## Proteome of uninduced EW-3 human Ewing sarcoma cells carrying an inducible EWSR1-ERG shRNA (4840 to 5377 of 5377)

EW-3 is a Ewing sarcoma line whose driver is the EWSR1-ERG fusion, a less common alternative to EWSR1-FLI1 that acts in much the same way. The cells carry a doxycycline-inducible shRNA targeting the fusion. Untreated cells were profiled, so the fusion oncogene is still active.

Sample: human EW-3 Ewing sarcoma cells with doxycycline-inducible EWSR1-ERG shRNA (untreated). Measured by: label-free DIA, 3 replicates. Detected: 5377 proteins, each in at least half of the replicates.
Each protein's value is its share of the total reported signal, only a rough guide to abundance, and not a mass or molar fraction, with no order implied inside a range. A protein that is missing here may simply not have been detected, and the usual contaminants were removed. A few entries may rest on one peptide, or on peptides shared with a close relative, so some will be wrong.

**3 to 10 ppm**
* BUD13
* CD99L2
* CENPB
* COQ7
* DEF6
* DGLUCY
* GEMIN8
* GOSR1
* IFRD2
* IGFBP5
* KTI12
* LYPD1
* LYRM4
* MTMR9
* PCCB
* PHACTR4
* RRAS
* SOS1
* TIMM17B
* VPS37A

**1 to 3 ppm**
* A1CF
* ABHD17B
* ABL1
* ACAD10
* ACOT2
* ACYP1
* ADAP2
* ADPRH
* AFAP1L2
* AFF4
* AGAP3
* AJUBA
* AKT2
* ALG12
* ALG6
* ALOX5
* ANKMY2
* ANO10
* ANXA3
* APC
* ARHGAP29
* ARHGAP31
* ARHGEF15
* ASB6
* ATF7
* ATG2B
* ATG4C
* ATP5IF1
* ATP6V0C
* ATP6V1G2
* ATXN3
* AUH
* B3GLCT
* BACE2
* BACH2
* BAG4
* BCL7C
* BECN1
* BET1L
* BLOC1S3
* BNIP2
* BNIP3L
* BTNL9
* C12orf57
* CBX2
* CDCA5
* CDCA7L
* CDK2AP1
* CDK3
* CDKN2A
* CGNL1
* CGREF1
* CHEK1
* CHL1
* CHM
* CHTF18
* CIZ1
* CKS1B
* CLMN
* CMPK2
* CMTM3
* COMMD10
* COX15
* CPB2
* CREBBP
* CRELD2
* CRTC3
* CSNK1D
* CYBC1
* CYSTM1
* DCP1B
* DEFA4
* DENND6A
* DGCR8
* DGKA
* DGKB
* DMAC2L
* DNAJC16
* DNAJC30
* DNASE2
* DOLPP1
* DPF3
* DPY19L1
* DSC2
* EFR3A
* EHBP1L1
* EIF1
* ELOVL1
* ELP6
* EPC1
* EPDR1
* EPN2
* ERCC3
* ESYT2
* FAM111B
* FAM234A
* FAM3C
* FAM47A
* FAM83H
* FAM8A1
* FBLIM1
* FBXO21
* FBXO44
* FER
* FHL3
* FIGNL1
* FOXP4
* FTH1
* FZD1
* FZD2
* GABARAP
* GARIN4
* GDAP2
* GDPD1
* GLIPR2
* GNB1L
* GPALPP1
* GPATCH11
* GPR180
* GSDME
* GSTCD
* GTF2H4
* GTPBP3
* HAAO
* HECTD4
* HIRIP3
* HOMER1
* HPCA
* HPS5
* HSD17B8
* ICMT
* IFI44
* IL1RL1
* INO80
* INPP5B
* INTS10
* INTS6
* ISCA1
* KAT6A
* KATNAL1
* KCTD10
* KDM3A
* KDM6A
* KHDC4
* KIAA1143
* KIAA2013
* KIF1C
* KIFAP3
* KIN
* KRT19
* LEPR
* LIMD2
* LPGAT1
* LPIN1
* LRCH1
* LRCH2
* LRCH3
* LRRC20
* LXN
* LYSMD2
* MAD2L1BP
* MAP1LC3A
* MAPK7
* MED12
* MED30
* MED8
* MFSD10
* MICAL3
* MICOS10
* MICU1
* MICU2
* MKRN2
* MLLT3
* MLST8
* MOCS3
* MPC2
* MPHOSPH6
* MPV17
* MRFAP1
* MRPS33
* MTFP1
* MTFR1L
* MTSS2
* MYH13
* MYO3A
* NCKAP1L
* NCKIPSD
* NCOA4
* NECTIN3
* NEGR1
* NFKBIA
* NHS
* NKAP
* NLGN4X
* NOL8
* NOVA2
* NR2C2AP
* NR2F2
* NSMAF
* NSRP1
* NTN1
* NUDT8
* NUMBL
* OPA3
* ORC5
* ORMDL1
* OSTF1
* OTC
* PAIP2
* PANK2
* PBLD
* PCBD1
* PCYOX1L
* PDZD8
* PGGT1B
* PHC3
* PHF20L1
* PHF23
* PHPT1
* PHYKPL
* PI4K2B
* PIK3C2B
* PLEKHA1
* PLPP6
* PLSCR3
* PMM1
* PMS1
* PODXL2
* POLR2K
* POLR3E
* POMGNT2
* POTEJ
* PPP1R21
* PRKCH
* PRKD3
* PRR12
* PSD4
* PSEN1
* PSTPIP1
* RAB20
* RAB27B
* RAB33B
* RALB
* RBL1
* RBM23
* RBMS1
* RBSN
* RETREG3
* RETSAT
* RICTOR
* RILPL1
* RNASEH1
* RNASEH2C
* RNF220
* RNF25
* RNPC3
* RPAP1
* RPF1
* RPL26L1
* RPS6KA1
* RRAGA
* RRAGB
* RRAGC
* RRM2B
* RSBN1
* RTKN
* SALL2
* SAP25
* SBF2
* SCARF2
* SCD5
* SCG2
* SCPEP1
* SEZ6L2
* SFRP2
* SFT2D2
* SFTPC
* SFXN4
* SHROOM2
* SIRPB1
* SLC29A1
* SLC35B1
* SLC4A7
* SLC9A6
* SMAD1
* SMARCD3
* SMG6
* SMIM7
* SPC24
* STAG2
* STAP2
* STARD9
* STING1
* STK25
* STON1
* STX1A
* STX2
* SULT1B1
* SYNJ1
* SYNPO
* SYP
* TAF10
* TAF4
* TARBP2
* TBCK
* TCEAL3
* THAP11
* THSD4
* TIMM13
* TIMM23B
* TINF2
* TMED3
* TMEM123
* TMEM14C
* TMEM161A
* TMEM164
* TMEM19
* TMEM259
* TMEM50A
* TMEM63B
* TNFAIP8
* TRAPPC6B
* TRHDE
* TSC22D4
* TSPAN6
* TTC38
* TUBGCP6
* TUT1
* TXN2
* TXNDC15
* UBE2E3
* UBE2F
* UBE2J1
* UBL4A
* UBR3
* UQCC6
* USP1
* VPS37C
* WARS2
* WIPI2
* YEATS2
* YIPF4
* YIPF6
* ZBTB8OS
* ZC3H8
* ZFAND5
* ZFX
* ZFYVE1
* ZNF292
* ZNF330
* ZNF384
* ZNF451
* ZNF516
* ZNF579

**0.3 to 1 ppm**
* AFF1
* AGPAT4
* AKT3
* ALKBH2
* ANAPC10
* ANKRD13A
* AP3S2
* ARHGAP32
* ARHGEF11
* BCKDK
* BEND3
* BRD9
* BRMS1
* C18orf32
* C19orf25
* C1QTNF3
* C2orf76
* C4A
* CADPS2
* CASP1
* CCDC106
* CCDC85C
* CCNDBP1
* CDR2
* CGAS
* CHD9
* CLEC14A
* CLN3
* CLN6
* CPT1C
* CYBRD1
* D2HGDH
* DAB1
* DENND10
* DGUOK
* DHRS7
* DNAL4
* DSN1
* DTL
* DTNBP1
* DUS1L
* EAPP
* ETNK1
* ETV6
* EVPL
* EXTL3
* FKBP14
* FMNL2
* GABARAPL1
* GIPC2
* GLRX
* GPR107
* GREB1L
* GXYLT1
* GZMM
* HEMK2
* HIGD1A
* HOXC11
* IDUA
* KCNB1
* KCT2
* KDELR2
* KLF16
* KYAT1
* LGMN
* MANBAL
* MARS2
* MAU2
* MBD1
* MEF2D
* MGAM2
* MTFR2
* MTRF1L
* MYH7
* NAA40
* NDRG1
* NFXL1
* NOS3
* NSUN5
* PIAS2
* PPP2R5A
* PRAME
* PRKD1
* PSTPIP2
* PTGR3
* PTS
* RAB29
* RASSF2
* RBKS
* RC3H1
* RIPOR2
* RMI1
* RNF170
* RNF181
* SASH1
* SDHD
* SECISBP2
* SELENOF
* SELENOH
* SERPINB8
* SFRP1
* SH3BGRL2
* SHFL
* SLC39A9
* SLC48A1
* SMDT1
* SMG5
* SPATS2L
* SPECC1
* SRGAP1
* STUM
* STXBP4
* SUPT3H
* SYT15
* TLK1
* TMEM131
* TMEM201
* TMEM35A
* TYROBP
* UBE2E2
* USP33
* VEPH1
* WWP2
* ZBTB25
* ZC2HC1A
* ZNF217
* ZNF346
* ZNF592
* ZNF593
* ZNF618
* ZNF703
* ZNF800

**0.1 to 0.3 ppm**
* AGAP1
* AMBRA1
* BBS4
* CCNA2
* CLEC16A
* CNRIP1
* DAP
* DHX32
* DROSHA
* FAM76B
* FEZ2
* ITM2B
* KSR1
* LEPROT
* MEIS2
* MIEF1
* MTCL2
* NTAN1
* PGS1
* PITX2
* PRKAB2
* PRPF18
* SLC12A6
* SLC37A3
* SP3
* TAB2
* TIMM17A
* USP54
* YAF2

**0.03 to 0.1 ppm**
* FLVCR1
* PLEKHA3
* TULP3